== Uncharacterized protein (A0A287G0K8) in Hordeum vulgare ==

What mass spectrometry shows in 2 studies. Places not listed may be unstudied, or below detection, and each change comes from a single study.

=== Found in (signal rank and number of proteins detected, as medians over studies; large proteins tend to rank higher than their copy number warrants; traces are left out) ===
• root [rank 250 of 1900 (1 study)]
• shoot [rank 490 of 1800 (1 study)]
• root tip [rank 2700 of 3900 (1 study)]

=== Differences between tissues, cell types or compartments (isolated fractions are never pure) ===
• shoot vs root, untreated [Hordeum vulgare]: 2× lower (n=3)